## Cytosolic proteome of Tim8b-knockout versus wild-type HEK293 cells

Human HEK293 cells lacking TIMM8B (Tim8b) were compared with parental wild-type cells by label-free mass spectrometry of the cytosolic fraction, both without drug treatment. Tim8b is one of two human Tim8 paralogues, small TIM chaperones of the mitochondrial intermembrane space that the study links to the assembly of cytochrome c oxidase.

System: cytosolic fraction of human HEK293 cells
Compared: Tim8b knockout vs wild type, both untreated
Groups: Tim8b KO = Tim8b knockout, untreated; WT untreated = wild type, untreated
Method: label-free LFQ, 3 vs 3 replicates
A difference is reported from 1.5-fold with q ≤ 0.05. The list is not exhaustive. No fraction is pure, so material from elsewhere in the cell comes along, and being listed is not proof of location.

Of 3348 proteins tested, 5 were higher and 2 lower in “Tim8b KO” than in “WT untreated”.

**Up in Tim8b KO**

| Gene | Name | Fold | Same direction in | q |
| --- | --- | --- | --- | --- |
| VIM | Vimentin | 1.8× | 3/3 | 0.0006 |
| EIF6 | Eukaryotic translation initiation factor 6 | 1.7× | 3/3 | 0.006 |
| PDXK | Pyridoxal kinase | 1.5× | 3/3 | 0.03 |
| ARFGAP1 | ADP-ribosylation factor GTPase-activating protein 1 | 1.5× | 3/3 | 0.04 |
| FANCD2 | Fanconi anemia group D2 protein | 1.5× | 3/3 | 0.03 |

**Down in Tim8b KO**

| Gene name | Protein | Fold | Same direction in | q |
| --- | --- | --- | --- | --- |
| OAT | Ornithine aminotransferase, mitochondrial | 2× | 3/3 | 0.03 |

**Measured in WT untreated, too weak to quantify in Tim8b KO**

| Symbol | Protein | Replicates detected |
| --- | --- | --- |
| TIMM8B | Mitochondrial import inner membrane translocase subunit Tim8 B | 3/3 |

Very few cytosolic proteins differ between the genotypes. TIMM8B itself is detected only in wild-type cells, and its presence in a cytosolic fraction suggests some mitochondrial carryover. The knockout is a single engineered line, so small individual changes such as those in vimentin or OAT may reflect clonal variation.